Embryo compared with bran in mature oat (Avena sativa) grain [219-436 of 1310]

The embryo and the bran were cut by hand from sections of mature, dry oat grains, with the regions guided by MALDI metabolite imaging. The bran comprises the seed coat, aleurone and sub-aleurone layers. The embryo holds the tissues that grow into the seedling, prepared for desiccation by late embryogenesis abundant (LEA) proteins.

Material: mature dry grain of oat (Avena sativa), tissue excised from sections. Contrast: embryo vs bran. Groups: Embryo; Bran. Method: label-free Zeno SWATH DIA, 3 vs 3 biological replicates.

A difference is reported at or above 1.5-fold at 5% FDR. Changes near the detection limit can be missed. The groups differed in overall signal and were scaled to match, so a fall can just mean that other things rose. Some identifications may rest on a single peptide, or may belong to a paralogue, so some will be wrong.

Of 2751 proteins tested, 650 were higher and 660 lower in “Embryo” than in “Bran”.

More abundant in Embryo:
  Glycerophosphodiester phosphodiesterase GDPDL4 (GDPDL4) [Q9FJ62] from Arabidopsis thaliana	3.3-fold, 3/3 agree
  uncharacterized (AVESA.00001b.r3.1Cg0000131) [AVESA.00001b.r3.1Cg0000131.1]	3.3-fold, 3/3 agree
  Protein decapping 5 (DCP5) [Q9C658] from Arabidopsis thaliana	3.3-fold, 3/3 agree
  uncharacterized (AVESA.00001b.r3.5Ag0001354) [AVESA.00001b.r3.5Ag0001354.1]	3.3-fold, 3/3 agree
  Histone deacetylase HDT2 (HDT2) [Q9M4U5] from Zea mays	3.3-fold, 3/3 agree
  Protein HGV2 (HGV2) [Q02508] from Halocynthia roretzi	3.3-fold, 3/3 agree
  uncharacterized (AVESA.00001b.r3.1Ag0003429) [AVESA.00001b.r3.1Ag0003429.1]	3.2-fold, 3/3 agree
  UPF0098 protein MTH_273 (MTH_273) [O26373] from Methanothermobacter thermautotrophicus	3.2-fold, 3/3 agree
  WD repeat-containing protein 55 (WDR55) [O80775] from Arabidopsis thaliana	3.2-fold, 3/3 agree
  Serine/arginine-rich splicing factor RSZ21 (RSZP21) [Q6K4N0] from Oryza sativa	3.2-fold, 3/3 agree
  Multiple organellar RNA editing factor 5, chloroplastic/mitochondrial (MORF5) [Q9C7Y2] from Arabidopsis thaliana	3.2-fold, 3/3 agree
  Ubiquitin-conjugating enzyme E2-23 kDa (UBC4) [P16577] from Triticum aestivum	3.2-fold, 3/3 agree
  Arabinosyltransferase RRA3 (RRA3) [Q9LN62] from Arabidopsis thaliana	3.2-fold, 3/3 agree
  DAG protein, chloroplastic (DAG) [Q38732] from Antirrhinum majus	3.2-fold, 3/3 agree
  Ubiquinol-cytochrome-c reductase complex assembly factor 1 (uqcc1) [Q9W6I0] from Xenopus laevis	3.2-fold, 3/3 agree
  PLASMODESMATA CALLOSE-BINDING PROTEIN 2 (PDCB2) [Q9SD84] from Arabidopsis thaliana	3.1-fold, 3/3 agree
  Stearoyl-[acyl-carrier-protein] 9-desaturase 1, chloroplastic (OsI_04666) [B8A7A3] from Oryza sativa	3.1-fold, 2/2 agree
  Glycine-rich RNA-binding protein (GRP1) [Q03878] from Daucus carota	3.1-fold, 3/3 agree
  Replication factor C subunit 4 (RFC4) [Q7XRX1] from Oryza sativa	3.1-fold, 3/3 agree
  Dehydrin Rab15 (RAB15) [Q00742] from Triticum aestivum	3.1-fold, 3/3 agree
  Chaperone protein dnaJ 15 (ATJ15) [Q9ZSY2] from Arabidopsis thaliana	3.1-fold, 3/3 agree
  E3 ubiquitin-protein ligase WAV3 (WAV3) [Q9LTA6] from Arabidopsis thaliana	3.1-fold, 3/3 agree
  DEAD-box ATP-dependent RNA helicase 27 (Os03g0802700) [Q84T03] from Oryza sativa	3.1-fold, 3/3 agree
  NHP2-like protein 1 (snu13) [Q5XH16] from Xenopus laevis	3.1-fold, 3/3 agree
  Probable protein arginine N-methyltransferase 3 (PRMT3) [A2YP56] from Oryza sativa	3.1-fold, 3/3 agree
  Embryo-specific protein ATS3B (ATS3B) [Q6NPM5] from Arabidopsis thaliana	3-fold, 3/3 agree
  Ribosomal L1 domain-containing protein 1 (Rsl1d1) [Q8BVY0] from Mus musculus	3-fold, 3/3 agree
  Glycine-rich RNA-binding protein 2, mitochondrial (RBG2) [Q9SVM8] from Arabidopsis thaliana	3-fold, 3/3 agree
  Long chain acyl-CoA synthetase 4 (LACS4) [Q9T0A0] from Arabidopsis thaliana	3-fold, 3/3 agree
  Protein HVA22 (HVA22) [Q07764] from Hordeum vulgare	3-fold, 3/3 agree
  Late embryogenesis abundant protein 17 (LEA17) [A3AHG5] from Oryza sativa	3-fold, 3/3 agree
  Nucleolin 2 (Os04g0620700) [Q7XTT4] from Oryza sativa	3-fold, 3/3 agree
  Splicing factor U2af large subunit B (U2AF65B) [Q2QKB4] from Triticum aestivum	3-fold, 3/3 agree
  Aldose reductase (ALDR) [P23901] from Hordeum vulgare	3-fold, 3/3 agree
  Ubiquitin carboxyl-terminal hydrolase 2 (UBP2) [Q8W4N3] from Arabidopsis thaliana	2.9-fold, 3/3 agree
  Protein METHYLENE BLUE SENSITIVITY 1 (MBS1) [Q9M8S0] from Arabidopsis thaliana	2.9-fold, 3/3 agree
  Phosphoglucan, water dikinase, chloroplastic (GWD3) [Q2QTC2] from Oryza sativa	2.9-fold, 3/3 agree
  rRNA biogenesis protein RRP5 (RRP5) [F4J8K6] from Arabidopsis thaliana	2.9-fold, 3/3 agree
  Protein EARLY RESPONSIVE TO DEHYDRATION 15 (ERD15) [I1JIC4] from Glycine max	2.9-fold, 3/3 agree
  Polyadenylate-binding protein RBP45 (RBP45) [Q9LEB4] from Nicotiana plumbaginifolia	2.9-fold, 3/3 agree
  Pentatricopeptide repeat-containing protein At1g15480, mitochondrial (At1g15480) [Q9XI21] from Arabidopsis thaliana	2.9-fold, 3/3 agree
  Allene oxide cyclase, chloroplastic (AOC) [A2XID3] from Oryza sativa	2.9-fold, 3/3 agree
  tRNA (guanine(26)-N(2))-dimethyltransferase 1 (At5g15810) [Q9LFU5] from Arabidopsis thaliana	2.9-fold, 3/3 agree
  Peptidyl-prolyl cis-trans isomerase (CYP) [P21568] from Solanum lycopersicum	2.8-fold, 3/3 agree
  Pentatricopeptide repeat-containing protein At1g26460, mitochondrial (At1g26460) [Q9FZD1] from Arabidopsis thaliana	2.8-fold, 3/3 agree
  NADH-ubiquinone oxidoreductase chain 6 (ND6) [Q02500] from Triticum aestivum	2.8-fold, 3/3 agree
  p21-activated protein kinase-interacting protein 1-like (pak1ip1) [Q6TNS2] from Danio rerio	2.8-fold, 3/3 agree
  Tubulin alpha-1 chain (TUBA1) [P46259] from Pisum sativum	2.8-fold, 3/3 agree
  Adrenodoxin-like protein 2, mitochondrial (MFDX2) [Q8S904] from Arabidopsis thaliana	2.8-fold, 3/3 agree
  DNA-directed RNA polymerases II, IV and V subunit 3 (NRPB3) [Q39211] from Arabidopsis thaliana	2.8-fold, 3/3 agree
  Chromatin remodeling protein EBS (EBS) [F4JL28] from Arabidopsis thaliana	2.8-fold, 3/3 agree
  Cysteine proteinase inhibitor 4 (Os01g0915200) [Q5N806] from Oryza sativa	2.8-fold, 3/3 agree
  Protein EMBRYO DEFECTIVE 514 (EMB514) [Q8L557] from Arabidopsis thaliana	2.8-fold, 3/3 agree
  Putative H/ACA ribonucleoprotein complex subunit 1-like protein 1 (At3g03920) [Q8VZT0] from Arabidopsis thaliana	2.8-fold, 3/3 agree
  Outer envelope pore protein 16-2, chloroplastic (OEP162) [Q0WMZ5] from Arabidopsis thaliana	2.8-fold, 3/3 agree
  DNA-directed RNA polymerases II, IV and V subunit 11 (NRPB11) [Q38859] from Arabidopsis thaliana	2.8-fold, 3/3 agree
  Uncharacterized protein At3g06530 (At3g06530) [Q9C8Z4] from Arabidopsis thaliana	2.8-fold, 3/3 agree
  Alpha-glucan phosphorylase, H isozyme (PHSH) [Q9LKJ3] from Triticum aestivum	2.8-fold, 3/3 agree
  ATPase family AAA domain-containing protein 3-B (atad3-b) [Q6PAX2] from Xenopus laevis	2.8-fold, 3/3 agree
  Ubiquitin-like domain-containing CTD phosphatase (At4g06599) [Q8W3M6] from Arabidopsis thaliana	2.8-fold, 3/3 agree
  Mitogen-activated protein kinase 3 (MPK3) [Q6Z437] from Oryza sativa	2.8-fold, 3/3 agree
  Elongation factor Tu, chloroplastic (TUFA) [Q43467] from Glycine max	2.8-fold, 3/3 agree
  Protein CWC15 homolog A (cwc15-a) [Q6NUB2] from Xenopus laevis	2.8-fold, 3/3 agree
  Protein RETICULATA-RELATED 6, chloroplastic (RER6) [Q8RWG3] from Arabidopsis thaliana	2.8-fold, 3/3 agree
  Importin subunit alpha-2 (Os01g0158000) [Q9FYP9] from Oryza sativa	2.7-fold, 3/3 agree
  Transcription factor PCF2 (PCF2) [A2YXQ1] from Oryza sativa	2.7-fold, 3/3 agree
  Probable NADH dehydrogenase [ubiquinone] 1 alpha subcomplex subunit 12 (At3g03100) [Q9M9M9] from Arabidopsis thaliana	2.7-fold, 3/3 agree
  Septum site-determining protein minD homolog, chloroplastic (MIND1) [Q9MBA2] from Arabidopsis thaliana	2.7-fold, 3/3 agree
  Protein SLOW WALKER 1 (SWA1) [O82266] from Arabidopsis thaliana	2.7-fold, 3/3 agree
  Probable protein phosphatase 2C 70 (Os09g0558000) [Q653S3] from Oryza sativa	2.7-fold, 3/3 agree
  NADP-dependent glyceraldehyde-3-phosphate dehydrogenase (GAPN) [Q8LK61] from Triticum aestivum	2.7-fold, 3/3 agree
  Uncharacterized protein At2g39795, mitochondrial (At2g39795) [Q8W487] from Arabidopsis thaliana	2.7-fold, 3/3 agree
  Large ribosomal subunit protein uL4 (rplD) [Q2RQW1] from Rhodospirillum rubrum	2.7-fold, 3/3 agree
  Protein EARLY-RESPONSIVE TO DEHYDRATION 7, chloroplastic (ERD7) [O48832] from Arabidopsis thaliana	2.7-fold, 3/3 agree
  Serine/arginine-rich splicing factor RSZ23 (RSZ23) [Q6K9C3] from Oryza sativa	2.7-fold, 3/3 agree
  Amidophosphoribosyltransferase 1, chloroplastic (ASE1) [Q9SI61] from Arabidopsis thaliana	2.7-fold, 3/3 agree
  Ribosome biogenesis protein BRX1 homolog 2 (BRIX1-2) [Q9C928] from Arabidopsis thaliana	2.7-fold, 3/3 agree
  Nuclear pore complex protein NUP98A (NUP98A) [Q8RY25] from Arabidopsis thaliana	2.7-fold, 3/3 agree
  Sucrose synthase 4 (SUS4) [Q10LP5] from Oryza sativa	2.7-fold, 3/3 agree
  Protein MATERNALLY EXPRESSED GENE 5 (MEG5) [Q6JB11] from Zea mays	2.7-fold, 3/3 agree
  uncharacterized (AVESA.00001b.r3.3Ag0001939) [AVESA.00001b.r3.3Ag0001939.1]	2.6-fold, 3/3 agree
  GBF-interacting protein 1 (GIP1) [Q8VZS6] from Arabidopsis thaliana	2.6-fold, 3/3 agree
  Nuclear cap-binding protein subunit 1 (ABH1) [Q10LJ0] from Oryza sativa	2.6-fold, 3/3 agree
  uncharacterized (AVESA.00001b.r3.5Cg0000161) [AVESA.00001b.r3.5Cg0000161.1]	2.6-fold, 3/3 agree
  RGG repeats nuclear RNA binding protein A (RGGA) [O23523] from Arabidopsis thaliana	2.6-fold, 3/3 agree
  Nucleolar protein 56 (NOP56) [Q95K50] from Macaca fascicularis	2.6-fold, 3/3 agree
  Pyruvate kinase, cytosolic isozyme (KPYC) [Q42954] from Nicotiana tabacum	2.6-fold, 3/3 agree
  Peptidyl-prolyl cis-trans isomerase CYP18-2 (CYP18-2) [Q9SIH1] from Arabidopsis thaliana	2.6-fold, 3/3 agree
  WD repeat-containing protein 43 (Wdr43) [Q6ZQL4] from Mus musculus	2.6-fold, 3/3 agree
  Far upstream element-binding protein 2 (Khsrp) [Q3U0V1] from Mus musculus	2.6-fold, 3/3 agree
  CBS domain-containing protein CBSX3, mitochondrial (CBSX3) [Q9LEV3] from Arabidopsis thaliana	2.6-fold, 3/3 agree
  uncharacterized (AVESA.00001b.r3.3Ag0001372) [AVESA.00001b.r3.3Ag0001372.1]	2.6-fold, 3/3 agree
  GDP-mannose 3,5-epimerase 2 (GME-2) [Q2R1V8] from Oryza sativa	2.5-fold, 3/3 agree
  Apoptosis inhibitor 5-like protein API5 (API5) [Q6Z6S1] from Oryza sativa	2.5-fold, 3/3 agree
  Caffeoylshikimate esterase (CSE) [Q9C942] from Arabidopsis thaliana	2.5-fold, 3/3 agree
  18.1 kDa class I heat shock protein (HSP18.1) [P19037] from Arabidopsis thaliana	2.5-fold, 3/3 agree
  uncharacterized (AVESA.00001b.r3.2Cg0002725) [AVESA.00001b.r3.2Cg0002725.1]	2.5-fold, 3/3 agree
  Nuclear pore complex protein NUP133 (NUP133) [F4IGA5] from Arabidopsis thaliana	2.5-fold, 3/3 agree
  Single-stranded DNA-binding protein WHY2, mitochondrial (WHY2) [Q8VYF7] from Arabidopsis thaliana	2.5-fold, 3/3 agree
  uncharacterized (AVESA.00001b.r3.5Ag0003279) [AVESA.00001b.r3.5Ag0003279.1]	2.5-fold, 3/3 agree
  Heat shock protein 90-6, mitochondrial (HSP90-6) [F4JFN3] from Arabidopsis thaliana	2.5-fold, 3/3 agree
  Protein TOPLESS-RELATED PROTEIN 2 (TPR2) [Q0J7U6] from Oryza sativa	2.5-fold, 3/3 agree
  Probable splicing factor 3A subunit 1 (At1g14650) [Q8RXF1] from Arabidopsis thaliana	2.5-fold, 3/3 agree
  Nucleolar GTP-binding protein 1 (At1g50920) [Q9C6I8] from Arabidopsis thaliana	2.5-fold, 3/3 agree
  Suppressor of mec-8 and unc-52 protein homolog 1 (SMU1) [Q8W117] from Arabidopsis thaliana	2.5-fold, 3/3 agree
  Serine/arginine-rich splicing factor SC35 (SC35) [Q9FMG4] from Arabidopsis thaliana	2.5-fold, 3/3 agree
  La protein 1 (LA1) [Q93ZV7] from Arabidopsis thaliana	2.5-fold, 3/3 agree
  Large ribosomal subunit protein P3 (RPP3A) [O24413] from Zea mays	2.5-fold, 3/3 agree
  NADH-ubiquinone oxidoreductase 20.9 kDa subunit (nuo20.9) [Q02854] from Neurospora crassa	2.5-fold, 3/3 agree

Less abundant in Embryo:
  GDSL esterase/lipase At3g48460 (At3g48460) [Q9STM6] from Arabidopsis thaliana	8.1-fold, 3/3 agree
  Small heat shock protein, chloroplastic (HSP21) [P09886] from Pisum sativum	7.6-fold, 3/3 agree
  Phosphoenolpyruvate carboxylase, housekeeping isozyme (CAPP1) [P29193] from Saccharum hybrid	7.5-fold, 2/2 agree
  Glucose-1-phosphate adenylyltransferase large subunit 1, chloroplastic/amyloplastic (AGPL1) [Q6AVT2] from Oryza sativa	7.4-fold, 3/3 agree
  Xyloglucan endotransglycosylase/hydrolase protein 8 (XTH8) [Q76BW5] from Oryza sativa	7.4-fold, 3/3 agree
  NDR1/HIN1-like protein 10 (NHL10) [Q9SJ52] from Arabidopsis thaliana	7.3-fold, 2/2 agree
  Probable uridine nucleosidase 1 (URH1) [Q6ZJ05] from Oryza sativa	7.3-fold, 3/3 agree
  Protein phosphatase 2C 50 (PP2C50) [Q6L5H6] from Oryza sativa	7.3-fold, 2/2 agree
  Osmotin-like protein (OLP1) [Q41350] from Solanum lycopersicum	7.1-fold, 3/3 agree
  Endoplasmic reticulum oxidoreductin-1 (AERO1) [Q9C7S7] from Arabidopsis thaliana	7.1-fold, 3/3 agree
  uncharacterized (AVESA.00001b.r3.5Cg0000340) [AVESA.00001b.r3.5Cg0000340.1]	7-fold, 3/3 agree
  D-alanine--D-alanine ligase (ddl) [Q0SNW3] from Borreliella afzelii	7-fold, 3/3 agree
  Cytochrome B5 isoform D (CYTB5-D) [Q9ZWT2] from Arabidopsis thaliana	6.9-fold, 3/3 agree
  3-ketoacyl-CoA synthase 10 (FDH) [Q570B4] from Arabidopsis thaliana	6.9-fold, 2/2 agree
  Indole-3-glycerol phosphate synthase, chloroplastic (IGPS) [P49572] from Arabidopsis thaliana	6.8-fold, 3/3 agree
  Leucine-rich repeat extensin-like protein 6 (LRX6) [Q9LUI1] from Arabidopsis thaliana	6.8-fold, 3/3 agree
  Kinesin-like protein KIN-7D, mitochondrial (KIN7D) [Q8W5R5] from Arabidopsis thaliana	6.8-fold, 2/2 agree
  Pullulanase 1, chloroplastic (PU1) [Q8GTR4] from Arabidopsis thaliana	6.7-fold, 3/3 agree
  Polygalacturonase (PGLR) [P35336] from Actinidia deliciosa	6.6-fold, 3/3 agree
  Primary amine oxidase (AMO) [AMO_ARATH]	6.6-fold, 3/3 agree
  Probable cinnamyl alcohol dehydrogenase (CADH) [O22380] from Lolium perenne	6.6-fold, 3/3 agree
  von Willebrand factor A domain-containing protein DDB_G0292028 (DDB_G0292028) [Q54DU5] from Dictyostelium discoideum	6.5-fold, 2/2 agree
  Probable glutathione S-transferase DHAR1, cytosolic (DHAR1) [Q65XA0] from Oryza sativa	6.5-fold, 3/3 agree
  Protein RGF1 INDUCIBLE TRANSCRIPTION FACTOR 1 (RITF1) [Q1G3Q4] from Arabidopsis thaliana	6.4-fold, 3/3 agree
  Small RNA degrading nuclease 3 (SDN3) [Q8RXK2] from Arabidopsis thaliana	6.4-fold, 3/3 agree
  Probable ethylene response sensor 1 (ERS1) [A2XL32] from Oryza sativa	6.2-fold, 3/3 agree
  Endogenous alpha-amylase/subtilisin inhibitor (IAAS) [P16347] from Triticum aestivum	6.2-fold, 3/3 agree
  Low-specificity L-threonine aldolase 1 (THA1) [Q8RXU4] from Arabidopsis thaliana	6.2-fold, 3/3 agree
  Pathogenesis-related protein 1 (PR1) [Q05736] from Asparagus officinalis	6.2-fold, 3/3 agree
  UDP-glycosyltransferase CGT (CGT) [C3W7B0] from Oryza sativa	6.1-fold, 3/3 agree
  Patellin-3 (PATL3) [Q56Z59] from Arabidopsis thaliana	6.1-fold, 3/3 agree
  Peptide-N4-(N-acetyl-beta-glucosaminyl)asparagine amidase A (PNAA) [P81898] from Prunus dulcis	6-fold, 3/3 agree
  Formamidase (fmdA) [Q50228] from Methylophilus methylotrophus	6-fold, 3/3 agree
  Methyl-CpG-binding domain-containing protein 9 (MBD9) [Q9SGH2] from Arabidopsis thaliana	5.9-fold, 3/3 agree
  Isoamylase 1, chloroplastic (ISA1) [D0TZF0] from Oryza sativa	5.7-fold, 3/3 agree
  DNA-binding protein S1FA2 (S1FA2) [Q7XLX6] from Oryza sativa	5.6-fold, 3/3 agree
  Probable mixed-linked glucan synthase 6 (CSLF6) [Q84UP7] from Oryza sativa	5.6-fold, 2/2 agree
  uncharacterized (AVESA.00001b.r3.2Cg0001960) [AVESA.00001b.r3.2Cg0001960.1]	5.6-fold, 3/3 agree
  Pentatricopeptide repeat-containing protein At3g16010 (At3g16010) [Q9LW84] from Arabidopsis thaliana	5.6-fold, 3/3 agree
  Formate--tetrahydrofolate ligase (THFS) [Q9SPK5] from Arabidopsis thaliana	5.6-fold, 3/3 agree
  KDEL-tailed cysteine endopeptidase CEP1 (CEP1) [Q9FGR9] from Arabidopsis thaliana	5.5-fold, 3/3 agree
  ATP synthase subunit beta, chloroplastic (atpB) [P62626] from Aegilops columnaris	5.5-fold, 3/3 agree
  Long chain acyl-CoA synthetase 9, chloroplastic (LACS9) [Q9CAP8] from Arabidopsis thaliana	5.5-fold, 3/3 agree
  Acetyl-CoA carboxylase 2 (ACC2) [B9FK36] from Oryza sativa	5.3-fold, 3/3 agree
  Gallate 1-beta-glucosyltransferase 84A24 (UGT84A24) [A0A193AU77] from Punica granatum	5.3-fold, 2/2 agree
  Flavin-containing monooxygenase FMO GS-OX-like 9 (At5g07800) [Q9FF12] from Arabidopsis thaliana	5.3-fold, 2/2 agree
  Probable pyruvate, phosphate dikinase regulatory protein, chloroplastic (PDRP1) [A2YM35] from Oryza sativa	5.3-fold, 2/2 agree
  GTP-binding nuclear protein Ran-1 (RAN1) [P41916] from Arabidopsis thaliana	5.3-fold, 3/3 agree
  Galactose mutarotase (Galm) [Q66HG4] from Rattus norvegicus	5.2-fold, 3/3 agree
  1,4-dihydroxy-2-naphthoyl-CoA thioesterase 1 (DHNAT1) [Q9SX65] from Arabidopsis thaliana	5.2-fold, 3/3 agree
  Glucan endo-1,3-beta-glucosidase 8 (At1g64760) [Q6NKW9] from Arabidopsis thaliana	5.2-fold, 3/3 agree
  UDP-glucosyltransferase UGT13248 (UGT13) [M0Y4P1] from Hordeum vulgare	5.2-fold, 2/2 agree
  Alpha-galactosidase (Os10g0493600) [Q9FXT4] from Oryza sativa	5.2-fold, 3/3 agree
  Aldehyde dehydrogenase family 2 member C4 (ALDH2C4) [Q56YU0] from Arabidopsis thaliana	5.1-fold, 3/3 agree
  Acyl carrier protein 1, chloroplastic (ACL1.1) [P02902] from Hordeum vulgare	5-fold, 3/3 agree
  Protein OPAQUE1 (O1) [K7U9N8] from Zea mays	5-fold, 3/3 agree
  Beta-hexosaminidase 3 (HEXO3) [Q8L7S6] from Arabidopsis thaliana	5-fold, 3/3 agree
  Adenine nucleotide transporter BT1, chloroplastic/amyloplastic/mitochondrial (BT1) [P29518] from Zea mays	4.9-fold, 3/3 agree
  Protein root UVB sensitive 6 (RUS6) [Q93YU2] from Arabidopsis thaliana	4.9-fold, 3/3 agree
  Transaldolase (tal) [B0UV30] from Histophilus somni	4.9-fold, 3/3 agree
  Fructan 6-exohydrolase (6-FEH) [Q2UXF7] from Triticum aestivum	4.8-fold, 2/2 agree
  Alternative NAD(P)H-ubiquinone oxidoreductase C1, chloroplastic/mitochondrial (NDC1) [Q8GXR9] from Arabidopsis thaliana	4.8-fold, 3/3 agree
  Beta-glucosidase BoGH3B (BACOVA_02659) [A7LXU3] from Bacteroides ovatus	4.8-fold, 3/3 agree
  Tricin synthase 2 (ROMT-17) [Q7F8T6] from Oryza sativa	4.8-fold, 3/3 agree
  Acetylornithine aminotransferase, mitochondrial (AG118) [O04866] from Alnus glutinosa	4.7-fold, 3/3 agree
  Tetraketide alpha-pyrone reductase 1 (TKPR1) [Q500U8] from Arabidopsis thaliana	4.7-fold, 3/3 agree
  Endonuclease 2 (ENDO2) [Q9C9G4] from Arabidopsis thaliana	4.7-fold, 2/2 agree
  Ribosome-inactivating protein (RIPX) [P28522] from Zea mays	4.7-fold, 2/2 agree
  uncharacterized (AVESA.00001b.r3.4Ag0001810) [AVESA.00001b.r3.4Ag0001810.1]	4.6-fold, 3/3 agree
  Glycolate oxidase 3 (GLO3) [B8AUI3] from Oryza sativa	4.6-fold, 3/3 agree
  ATP sulfurylase 1, chloroplastic (APS1/APS4) [Q9LIK9] from Arabidopsis thaliana	4.6-fold, 3/3 agree
  UPF0496 protein 1 (OsI_010151) [A2XDK8] from Oryza sativa	4.6-fold, 3/3 agree
  Purple acid phosphatase 17 (PAP17/PAP4) [Q9SCX8] from Arabidopsis thaliana	4.5-fold, 3/3 agree
  Serine/threonine-protein phosphatase 7 (PP7) [Q9FN02] from Arabidopsis thaliana	4.5-fold, 3/3 agree
  Probable tocopherol cyclase, chloroplastic (VTE1) [Q6K7V6] from Oryza sativa	4.5-fold, 3/3 agree
  Fructose-1,6-bisphosphatase, cytosolic (F16P2) [Q9SDL8] from Oryza coarctata	4.5-fold, 3/3 agree
  Metal tolerance protein 7 (MTP7) [Q9LDU0] from Oryza sativa	4.5-fold, 2/2 agree
  Aspartic proteinase (RAP) [P42211] from Oryza sativa	4.4-fold, 3/3 agree
  Probable inactive purple acid phosphatase 1 (PAP1) [Q9LMX4] from Arabidopsis thaliana	4.4-fold, 3/3 agree
  Chloroplast envelope quinone oxidoreductase homolog (CEQORH) [Q9SV68] from Arabidopsis thaliana	4.4-fold, 3/3 agree
  Oxalate oxidase 1 (OXO1) [P45850] from Hordeum vulgare	4.4-fold, 3/3 agree
  Formate dehydrogenase, mitochondrial (FDH) [Q9ZRI8] from Hordeum vulgare	4.4-fold, 3/3 agree
  Pathogen-related protein (PRPX) [P16273] from Hordeum vulgare	4.4-fold, 3/3 agree
  Lysosomal beta glucosidase (gluA) [Q23892] from Dictyostelium discoideum	4.3-fold, 3/3 agree
  UDP-galactose/UDP-glucose transporter 3 (UTR3) [Q9M9S6] from Arabidopsis thaliana	4.3-fold, 2/2 agree
  Protein PHOX1 (PHOX1) [F4IRM4] from Arabidopsis thaliana	4.3-fold, 3/3 agree
  Subtilisin-like protease SBT1.5 (SBT1.5) [Q9LUM3] from Arabidopsis thaliana	4.3-fold, 3/3 agree
  Alpha-aminoadipic semialdehyde synthase (LKR/SDH) [Q9SMZ4] from Arabidopsis thaliana	4.3-fold, 3/3 agree
  uncharacterized (AVESA.00001b.r3.1Ag0001714) [AVESA.00001b.r3.1Ag0001714.1]	4.2-fold, 3/3 agree
  Protein disulfide-isomerase (PDI) [P52589] from Triticum aestivum	4.2-fold, 3/3 agree
  Isoamylase 2, chloroplastic (ISA2) [Q6AU80] from Oryza sativa	4.2-fold, 3/3 agree
  Indole-3-acetaldehyde oxidase (AO1) [O23887] from Zea mays	4.2-fold, 3/3 agree
  Probable alpha,alpha-trehalose-phosphate synthase [UDP-forming] 7 (TPS7) [Q9LMI0] from Arabidopsis thaliana	4.2-fold, 3/3 agree
  Beta-glucosidase 22 (BGLU22) [Q60DX8] from Oryza sativa	4.2-fold, 3/3 agree
  Alanine aminotransferase 2 (ALA2) [P52894] from Hordeum vulgare	4.1-fold, 3/3 agree
  Acid phosphatase 1 (APS1) [P27061] from Solanum lycopersicum	4.1-fold, 3/3 agree
  ATP-dependent Clp protease proteolytic subunit 2, mitochondrial (CLPP2) [Q9FN42] from Arabidopsis thaliana	4.1-fold, 3/3 agree
  Probable inactive purple acid phosphatase 27 (PAP27) [Q5MAU8] from Arabidopsis thaliana	4.1-fold, 3/3 agree
  Receptor-like protein 54 (RLP54) [F4KHA2] from Arabidopsis thaliana	4.1-fold, 2/2 agree
  Actin-2 (ACT2) [P0C539] from Oryza sativa	4-fold, 3/3 agree
  Glucose-6-phosphate isomerase 1, chloroplastic (PGI1) [Q8H103] from Arabidopsis thaliana	4-fold, 3/3 agree
  L-gulonolactone oxidase 2 (GULLO2) [Q6NQ66] from Arabidopsis thaliana	4-fold, 3/3 agree
  CTP synthase (ctps) [Q54V77] from Dictyostelium discoideum	4-fold, 3/3 agree
  Plant cysteine oxidase 1 (PCO1) [Q9LXG9] from Arabidopsis thaliana	4-fold, 3/3 agree
  Oxalate oxidase 2 (OXO2) [P45851] from Hordeum vulgare	3.9-fold, 3/3 agree
  Sucrose synthase 1 (SS1) [P31922] from Hordeum vulgare	3.9-fold, 3/3 agree
  L-ascorbate peroxidase 1, cytosolic (APX1) [A2XFC7] from Oryza sativa	3.9-fold, 2/2 agree
  Fatty acid amide hydrolase (FAAH) [Q01N44] from Oryza sativa	3.8-fold, 3/3 agree
  2-isopropylmalate synthase A (IPMSA) [O04973] from Solanum pennellii	3.8-fold, 3/3 agree